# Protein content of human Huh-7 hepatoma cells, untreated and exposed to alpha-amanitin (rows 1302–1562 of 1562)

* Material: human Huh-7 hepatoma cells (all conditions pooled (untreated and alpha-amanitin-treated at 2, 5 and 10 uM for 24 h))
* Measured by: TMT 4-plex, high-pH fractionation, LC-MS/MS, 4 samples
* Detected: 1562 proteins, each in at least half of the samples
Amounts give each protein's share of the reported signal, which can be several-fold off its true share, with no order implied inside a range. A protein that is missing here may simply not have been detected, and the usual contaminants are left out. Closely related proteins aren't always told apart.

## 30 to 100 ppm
* ALYREF, THO complex subunit 4 [Q86V81]
* ANKHD1/ANKRD17, Ankyrin repeat and KH domain-containing protein 1 [Q8IWZ3]
* APEH, Acylamino-acid-releasing enzyme [P13798]
* ARG1, Arginase-1 [P05089]
* CDC5L, Cell division cycle 5-like protein [Q99459]
* CEMIP2, Cell surface hyaluronidase CEMIP2 [Q9UHN6]
* CENPV, Centromere protein V [Q7Z7K6]
* CLIC4, Chloride intracellular channel protein 4 [Q9Y696]
* CPOX, Oxygen-dependent coproporphyrinogen-III oxidase, mitochondrial [P36551]
* CYBA, Cytochrome b-245 light chain [P13498]
* EPS15L1, Epidermal growth factor receptor substrate 15-like 1 [Q9UBC2]
* ERLIN1, Erlin-1 [O75477]
* FADS2, Acyl-CoA 6-desaturase [O95864]
* FH, Fumarate hydratase, mitochondrial [P07954]
* GFM1, Elongation factor G, mitochondrial [Q96RP9]
* GLOD4, Glyoxalase domain-containing protein 4 [Q9HC38]
* GLRX5, Glutaredoxin-related protein 5, mitochondrial [Q86SX6]
* GOLGB1, Golgin subfamily B member 1 [Q14789]
* GRK2/GRK3, Beta-adrenergic receptor kinase 1 [P25098]
* GSTK1, Glutathione S-transferase kappa 1 [Q9Y2Q3]
* GTF2F1, General transcription factor IIF subunit 1 [P35269]
* HARS1, Histidine--tRNA ligase, cytoplasmic [P12081]
* HECTD1, E3 ubiquitin-protein ligase HECTD1 [Q9ULT8]
* HINT2, Adenosine 5'-monophosphoramidase HINT2 [Q9BX68]
* HSP90AB2P, Putative heat shock protein HSP 90-beta 2 [Q58FF8]
* IDE, Insulin-degrading enzyme [P14735]
* JAGN1, Protein jagunal homolog 1 [Q8N5M9]
* LTA4H, Leukotriene A-4 hydrolase [P09960]
* MANF, Mesencephalic astrocyte-derived neurotrophic factor [P55145]
* MRPL11, Large ribosomal subunit protein uL11m [Q9Y3B7]
* MYBBP1A, Myb-binding protein 1A [Q9BQG0]
* MYDGF, Myeloid-derived growth factor [Q969H8]
* NIT2, Omega-amidase NIT2 [Q9NQR4]
* NRAS, GTPase NRas [P01111]
* NUDT4/NUDT4B/NUDT11/…, Diphosphoinositol polyphosphate phosphohydrolase 2 [Q9NZJ9]
* NUP160, Nuclear pore complex protein Nup160 [Q12769]
* NUP214, Nuclear pore complex protein Nup214 [P35658]
* OXSR1, Serine/threonine-protein kinase OSR1 [O95747]
* PAF1, RNA polymerase II-associated factor 1 homolog [Q8N7H5]
* PIR, Pirin [O00625]
* PLRG1, Pleiotropic regulator 1 [O43660]
* PPIF, Peptidyl-prolyl cis-trans isomerase F, mitochondrial [P30405]
* PPP2R5D, Serine/threonine-protein phosphatase 2A 56 kDa regulatory subunit delta isoform [Q14738]
* PPP6R3, Serine/threonine-protein phosphatase 6 regulatory subunit 3 [Q5H9R7]
* PRDX5, Peroxiredoxin-5, mitochondrial [P30044]
* PRPSAP2, Phosphoribosyl pyrophosphate synthase-associated protein 2 [O60256]
* PSIP1, PC4 and SFRS1-interacting protein [O75475]
* PSMD9, 26S proteasome non-ATPase regulatory subunit 9 [O00233]
* RPL36AL, Ribosomal protein eL42-like [Q969Q0]
* SEC16A, Protein transport protein Sec16A [O15027]
* SERPINB6, Serpin B6 [P35237]
* SMCHD1, Structural maintenance of chromosomes flexible hinge domain-containing protein 1 [A6NHR9]
* SNX27, Sorting nexin-27 [Q96L92]
* SPATS2L, SPATS2-like protein [C9JW67]
* SSR4, Translocon-associated protein subunit delta [P51571]
* SUCLA2, Succinate--CoA ligase [ADP-forming] subunit beta, mitochondrial [Q9P2R7]
* SUGT1, Protein SGT1 homolog [Q9Y2Z0]
* TECR, Very-long-chain enoyl-CoA reductase [Q9NZ01]
* TES, Testin [Q9UGI8]
* TIMM10, Mitochondrial import inner membrane translocase subunit Tim10 [P62072]
* TRA2A, Transformer-2 protein homolog alpha [Q13595]
* TUBB2B, Tubulin beta-2B chain [Q9BVA1]
* TXNL1, Thioredoxin-like protein 1 [O43396]
* UBE2K, Ubiquitin-conjugating enzyme E2 K [P61086]
* UBE4B, Ubiquitin conjugation factor E4 B [O95155]
* UBQLN4/UBQLN1, Ubiquilin-4 [Q9NRR5]
* USP7, Ubiquitin carboxyl-terminal hydrolase 7 [Q93009]
* ZC3H14, Zinc finger CCCH domain-containing protein 14 [Q6PJT7]
* ZRANB2, Zinc finger Ran-binding domain-containing protein 2 [O95218]

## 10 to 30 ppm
* ABAT, 4-aminobutyrate aminotransferase, mitochondrial [P80404]
* AIMP2, Aminoacyl tRNA synthase complex-interacting multifunctional protein 2 [Q13155]
* AP1G1, AP-1 complex subunit gamma-1 [O43747]
* AP2S1, AP-2 complex subunit sigma [P53680]
* AP3B1, AP-3 complex subunit beta-1 [O00203]
* ARHGEF1, Rho guanine nucleotide exchange factor 1 [Q92888]
* ARHGEF2, Rho guanine nucleotide exchange factor 2 [Q92974]
* ARMC6, Armadillo repeat-containing protein 6 [Q6NXE6]
* ATL3, Atlastin-3 [Q6DD88]
* ATP1B1, Sodium/potassium-transporting ATPase subunit beta-1 [P05026]
* ATP5PD, ATP synthase peripheral stalk subunit d, mitochondrial [O75947]
* ATP6V1A, V-type proton ATPase catalytic subunit A [P38606]
* ATP6V1E1, V-type proton ATPase subunit E 1 [P36543]
* BCCIP, BRCA2 and CDKN1A-interacting protein [Q9P287]
* BUB3, Mitotic checkpoint protein BUB3 [O43684]
* BYSL, Bystin [Q13895]
* CACYBP, Calcyclin-binding protein [Q9HB71]
* CAMK2D/CAMK2A, Calcium/calmodulin-dependent protein kinase type II subunit delta [Q13557]
* CBR1/CBR3, Carbonyl reductase [NADPH] 1 [P16152]
* CD46, Membrane cofactor protein [P15529]
* CERS2, Ceramide synthase 2 [Q96G23]
* CFL2, Cofilin-2 [Q9Y281]
* COX5B, Cytochrome c oxidase subunit 5B, mitochondrial [P10606]
* CRELD2, Protein disulfide isomerase CRELD2 [Q6UXH1]
* CZIB, CXXC motif containing zinc binding protein [Q9NWV4]
* DDX39A, ATP-dependent RNA helicase DDX39A [O00148]
* EIF2B1, Translation initiation factor eIF2B subunit alpha [Q14232]
* EIF4A2, Eukaryotic initiation factor 4A-II [Q14240]
* EMG1, Ribosomal RNA small subunit methyltransferase NEP1 [Q92979]
* EXOSC8, Exosome complex component RRP43 [Q96B26]
* FKBP3, Peptidyl-prolyl cis-trans isomerase FKBP3 [Q00688]
* GALE, UDP-glucose 4-epimerase [Q14376]
* GBF1, Golgi-specific brefeldin A-resistance guanine nucleotide exchange factor 1 [Q92538]
* GDI1, Rab GDP dissociation inhibitor alpha [P31150]
* GGCT, Gamma-glutamylcyclotransferase [O75223]
* GIGYF2, GRB10-interacting GYF protein 2 [Q6Y7W6]
* GIPC1, PDZ domain-containing protein GIPC1 [O14908]
* GLS, Glutaminase kidney isoform, mitochondrial [O94925]
* GPC3, Glypican-3 [P51654]
* GRWD1, Glutamate-rich WD repeat-containing protein 1 [Q9BQ67]
* GSN, Gelsolin [P06396]
* H2AX, Histone H2AX [P16104]
* HADH, Hydroxyacyl-coenzyme A dehydrogenase, mitochondrial [Q16836]
* ILF2, Interleukin enhancer-binding factor 2 [Q12905]
* IQGAP2, Ras GTPase-activating-like protein IQGAP2 [Q13576]
* ITPA, Inosine triphosphate pyrophosphatase [Q9BY32]
* KTN1, Kinectin [Q86UP2]
* LETM1, Mitochondrial proton/calcium exchanger protein [O95202]
* LIMA1, LIM domain and actin-binding protein 1 [Q9UHB6]
* LPGAT1, Acyl-CoA:lysophosphatidylglycerol acyltransferase 1 [Q92604]
* LYAR, Cell growth-regulating nucleolar protein [Q9NX58]
* MAGED2, Melanoma-associated antigen D2 [Q9UNF1]
* MAP2K2, Dual specificity mitogen-activated protein kinase kinase 2 [P36507]
* MAPK14, Mitogen-activated protein kinase 14 [Q16539]
* MARCKSL1, MARCKS-related protein [P49006]
* MCU, Calcium uniporter protein, mitochondrial [Q8NE86]
* METAP2, Methionine aminopeptidase 2 [P50579]
* MOGS, Mannosyl-oligosaccharide glucosidase [Q13724]
* MTREX, Exosome RNA helicase MTR4 [P42285]
* NAP1L4, Nucleosome assembly protein 1-like 4 [Q99733]
* NAPG, Gamma-soluble NSF attachment protein [Q99747]
* NCAPG, Condensin complex subunit 3 [Q9BPX3]
* NSDHL, Sterol-4-alpha-carboxylate 3-dehydrogenase, decarboxylating [Q15738]
* OPA1, Dynamin-like GTPase OPA1, mitochondrial [O60313]
* PABPN1, Polyadenylate-binding protein 2 [Q86U42]
* PALS2, Protein PALS2 [Q9NZW5]
* PAPSS2, Bifunctional 3'-phosphoadenosine 5'-phosphosulfate synthase 2 [O95340]
* PCK2, Phosphoenolpyruvate carboxykinase [GTP], mitochondrial [Q16822]
* PDS5B, Sister chromatid cohesion protein PDS5 homolog B [Q9NTI5]
* PFDN4, Prefoldin subunit 4 [Q9NQP4]
* PLAA, Phospholipase A-2-activating protein [Q9Y263]
* PPIL1, Peptidyl-prolyl cis-trans isomerase-like 1 [Q9Y3C6]
* PPIL2, RING-type E3 ubiquitin-protein ligase PPIL2 [Q13356]
* PPP1CB, Serine/threonine-protein phosphatase PP1-beta catalytic subunit [P62140]
* PPP1R7, Protein phosphatase 1 regulatory subunit 7 [Q15435]
* PSMD7, 26S proteasome non-ATPase regulatory subunit 7 [P51665]
* QDPR, Dihydropteridine reductase [P09417]
* RAB1B/RAB1C, Ras-related protein Rab-1B [Q9H0U4]
* RAB21, Ras-related protein Rab-21 [Q9UL25]
* RAB4A, Ras-related protein Rab-4A [P20338]
* RAD21, Double-strand-break repair protein rad21 homolog [O60216]
* RBM25, RNA-binding protein 25 [P49756]
* RPA2, Replication protein A 32 kDa subunit [P15927]
* RPL39P5/RPL39, Putative ribosomal protein eL39-like 5 [Q59GN2]
* SEC11A, Signal peptidase complex catalytic subunit SEC11A [P67812]
* SERPINF1, Pigment epithelium-derived factor [P36955]
* SHMT1, Serine hydroxymethyltransferase, cytosolic [P34896]
* SLC39A14, Metal cation symporter ZIP14 [Q15043]
* SNX3, Sorting nexin-3 [O60493]
* SQSTM1, Sequestosome-1 [Q13501]
* SRP54, Signal recognition particle subunit SRP54 [P61011]
* SRSF10, Serine/arginine-rich splicing factor 10 [O75494]
* STK26/STK25, Serine/threonine-protein kinase 26 [Q9P289]
* TAX1BP3, Tax1-binding protein 3 [O14907]
* TGM2, Protein-glutamine gamma-glutamyltransferase 2 [P21980]
* THOP1, Thimet oligopeptidase [P52888]
* TKFC, Triokinase/FMN cyclase [Q3LXA3]
* TLE1/TLE2/TLE3, Transducin-like enhancer protein 1 [Q04724]
* TMEM43, Transmembrane protein 43 [Q9BTV4]
* TOR1AIP1, Torsin-1A-interacting protein 1 [Q5JTV8]
* TUBB2A, Tubulin beta-2A chain [Q13885]
* TUBB6, Tubulin beta-6 chain [Q9BUF5]
* UAP1L1/UAP1, UDP-N-acetylhexosamine pyrophosphorylase-like protein 1 [Q3KQV9]
* UROD, Uroporphyrinogen decarboxylase [P06132]
* USP9X/USP9Y, Ubiquitin carboxyl-terminal hydrolase 9X [Q93008]
* WBP11, WW domain-binding protein 11 [Q9Y2W2]
* YTHDC1, YTH domain-containing protein 1 [Q96MU7]

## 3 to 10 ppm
* AMPD2, AMP deaminase 2 [Q01433]
* ARHGAP5, Rho GTPase-activating protein 5 [Q13017]
* ARL3, ADP-ribosylation factor-like protein 3 [P36405]
* BCL2L13, Bcl-2-like protein 13 [Q9BXK5]
* CAPZA2, F-actin-capping protein subunit alpha-2 [P47755]
* CCDC86, Coiled-coil domain-containing protein 86 [Q9H6F5]
* CHORDC1, Cysteine and histidine-rich domain-containing protein 1 [Q9UHD1]
* CPSF1, Cleavage and polyadenylation specificity factor subunit 1 [Q10570]
* CSNK2A1/CSNK2A3, Casein kinase II subunit alpha [P68400]
* CYFIP1/CYFIP2, Cytoplasmic FMR1-interacting protein 1 [Q7L576]
* DAP3, Small ribosomal subunit protein mS29 [P51398]
* DCPS, m7GpppX diphosphatase [Q96C86]
* DDRGK1, DDRGK domain-containing protein 1 [Q96HY6]
* DHX16, Pre-mRNA-splicing factor ATP-dependent RNA helicase DHX16 [O60231]
* DHX30, ATP-dependent RNA helicase DHX30 [Q7L2E3]
* DLAT, Dihydrolipoyllysine-residue acetyltransferase component of pyruvate dehydrogenase complex, mitochondrial [P10515]
* DNAJC3, DnaJ homolog subfamily C member 3 [Q13217]
* DUT, Deoxyuridine 5'-triphosphate nucleotidohydrolase, mitochondrial [P33316]
* EIF2D, Eukaryotic translation initiation factor 2D [P41214]
* GAR1, H/ACA ribonucleoprotein complex subunit 1 [Q9NY12]
* GBE1, 1,4-alpha-glucan-branching enzyme [Q04446]
* HLA-A, HLA class I histocompatibility antigen, A alpha chain [P04439]
* HMGA2, High mobility group protein HMGI-C [P52926]
* IDH3B, Isocitrate dehydrogenase [NAD] subunit beta, mitochondrial [O43837]
* KDM2A, Lysine-specific demethylase 2A [Q9Y2K7]
* KPNA1, Importin subunit alpha-5 [P52294]
* LAMC1, Laminin subunit gamma-1 [P11047]
* LUC7L3, Luc7-like protein 3 [O95232]
* MAN2B1, Lysosomal alpha-mannosidase [O00754]
* MRPS27, Small ribosomal subunit protein mS27 [Q92552]
* MYO6, Unconventional myosin-VI [Q9UM54]
* NAA50, N-alpha-acetyltransferase 50 [Q9GZZ1]
* NDUFS3, NADH dehydrogenase [ubiquinone] iron-sulfur protein 3, mitochondrial [O75489]
* NDUFV2, NADH dehydrogenase [ubiquinone] flavoprotein 2, mitochondrial [P19404]
* NLN, Neurolysin, mitochondrial [Q9BYT8]
* NUDT1, Oxidized purine nucleoside triphosphate hydrolase [P36639]
* NUDT5, ADP-sugar pyrophosphatase [Q9UKK9]
* PCBD1, Pterin-4-alpha-carbinolamine dehydratase [P61457]
* PFKL, ATP-dependent 6-phosphofructokinase, liver type [P17858]
* POFUT1, GDP-fucose protein O-fucosyltransferase 1 [Q9H488]
* POLDIP2, Polymerase delta-interacting protein 2 [Q9Y2S7]
* PRRC1, Protein PRRC1 [Q96M27]
* PRXL2A, Peroxiredoxin-like 2A [Q9BRX8]
* PSMD12, 26S proteasome non-ATPase regulatory subunit 12 [O00232]
* PSME4, Proteasome activator complex subunit 4 [Q14997]
* QNG1, Queuosine 5'-phosphate N-glycosylase/hydrolase [Q5T6V5]
* RAB18, Ras-related protein Rab-18 [Q9NP72]
* REEP6, Receptor expression-enhancing protein 6 [Q96HR9]
* ROCK1, Rho-associated protein kinase 1 [Q13464]
* RPA3, Replication protein A 14 kDa subunit [P35244]
* SAFB2, Scaffold attachment factor B2 [Q14151]
* SEPTIN10, Septin-10 [Q9P0V9]
* SERPINB9, Serpin B9 [P50453]
* SLIRP, SRA stem-loop-interacting RNA-binding protein, mitochondrial [Q9GZT3]
* SNTB1, Beta-1-syntrophin [Q13884]
* SRSF5, Serine/arginine-rich splicing factor 5 [Q13243]
* SUCLG1, Succinate--CoA ligase [ADP/GDP-forming] subunit alpha, mitochondrial [P53597]
* SUCLG2, Succinate--CoA ligase [GDP-forming] subunit beta, mitochondrial [Q96I99]
* TBC1D13, TBC1 domain family member 13 [Q9NVG8]
* TIGAR, Fructose-2,6-bisphosphatase TIGAR [Q9NQ88]
* TM9SF4, Transmembrane 9 superfamily member 4 [Q92544]
* TOMM20, Mitochondrial import receptor subunit TOM20 homolog [Q15388]
* TPP1, Tripeptidyl-peptidase 1 [O14773]
* TRMT10C, tRNA methyltransferase 10 homolog C [Q7L0Y3]
* U2SURP, U2 snRNP-associated SURP motif-containing protein [O15042]
* USP10, Ubiquitin carboxyl-terminal hydrolase 10 [Q14694]
* VTA1, Vacuolar protein sorting-associated protein VTA1 homolog [Q9NP79]
* YKT6, Synaptobrevin homolog YKT6 [O15498]
* ZC3H6, Zinc finger CCCH domain-containing protein 6 [P61129]
* ZNF207, BUB3-interacting and GLEBS motif-containing protein ZNF207 [O43670]

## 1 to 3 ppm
* DFFA, DNA fragmentation factor subunit alpha [O00273]
* DUSP3, Dual specificity protein phosphatase 3 [P51452]
* ILKAP, Integrin-linked kinase-associated serine/threonine phosphatase 2C [Q9H0C8]
* NOP9, Nucleolar protein 9 [Q86U38]
* NT5C2, Cytosolic purine 5'-nucleotidase [P49902]
* PIN1, Peptidyl-prolyl cis-trans isomerase NIMA-interacting 1 [Q13526]
* SDCBP, Syntenin-1 [O00560]
* UBXN4, UBX domain-containing protein 4 [Q92575]
* WNK1/WNK4/WNK3, Serine/threonine-protein kinase WNK1 [Q9H4A3]

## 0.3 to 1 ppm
* ACBD3, Golgi resident protein GCP60 [Q9H3P7]
* MAN1A1, Mannosyl-oligosaccharide 1,2-alpha-mannosidase IA [P33908]
* NXF1, Nuclear RNA export factor 1 [Q9UBU9]
* RABEP1, Rab GTPase-binding effector protein 1 [Q15276]
* TNKS1BP1, 182 kDa tankyrase-1-binding protein [Q9C0C2]
* TNPO3, Transportin-3 [Q9Y5L0]